# snap29 – Synaptosomal-associated protein 29 in Danio rerio [A0A8M1NZG6]

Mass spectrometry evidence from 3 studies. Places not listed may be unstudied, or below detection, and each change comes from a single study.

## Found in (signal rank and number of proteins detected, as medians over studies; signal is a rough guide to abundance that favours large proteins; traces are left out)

atrium	#2400 of 5300 (1 study)
ventricle	#2400 of 5000 (1 study)
liver	#2700 of 5200 (1 study)
sperm	#2700 of 4700 (1 study)